## acs-4 – Fatty Acid CoA Synthetase family in Caenorhabditis elegans

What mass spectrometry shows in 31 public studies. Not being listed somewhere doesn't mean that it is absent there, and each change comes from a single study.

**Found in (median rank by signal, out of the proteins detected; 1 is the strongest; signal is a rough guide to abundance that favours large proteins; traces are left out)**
germline [no. 180 of 720 (1 study)]
gonad [no. 340 of 2500 (1 study)]
whole body [no. 640 of 4900 (6 studies, 140 to 790)]
whole organism [no. 590 of 4100 (6 studies, 160 to 690)]
young adult [no. 510 of 3000 (4 studies, 250 to 800)]
embryo [no. 420 of 1900 (1 study)]
whole animal [no. 670 of 4700 (4 studies, 300 to 1200)]
intestine [no. 560 of 2100 (1 study)]
dauer larva [no. 730 of 3100 (1 study)]
adult worm [no. 650 of 2100 (1 study)]
larva [no. 880 of 3300 (1 study)]
whole worm [no. 760 of 1400 (1 study)]
L4 larva [no. 950 of 1700 (1 study)]

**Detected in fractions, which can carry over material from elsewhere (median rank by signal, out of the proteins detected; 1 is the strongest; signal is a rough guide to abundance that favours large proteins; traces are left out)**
whole animal, polysomes [no. 200 of 2900 (1 study)]
whole-animal lysate, insoluble fraction [no. 290 of 2700 (1 study)]
whole animal, insoluble fraction [no. 400 of 3900 (1 study)]
whole-animal lysate, soluble fraction [no. 680 of 4000 (1 study)]

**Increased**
day 6 vs day 0, wild type, in insoluble protein aggregates from Caenorhabditis elegans: 1.8-fold (n=3)

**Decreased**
added Sip1 vs no added chaperone, in soluble fraction of lysate from non-synchronized hsp-17 deletion Caenorhabditis elegans heated at 37 °C: 1.6-fold (n=4)
daf-2(e1370) vs wild type, both at day 15 of adulthood, in whole adult C. elegans worms: 1.8-fold (n=4)

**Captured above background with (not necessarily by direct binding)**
TurboID::PRG-1 pull-down vs TurboID::PIE-1 3'UTR control, in TurboID proximity-labelling pull-downs from adult Caenorhabditis elegans: 2.4-fold (n=3)
SUTU-7::TurboID pull-down vs rab-3 promoter TurboID control pull-down, in streptavidin pull-downs from whole-worm lysates of Caenorhabditis elegans: 82-fold (n=3)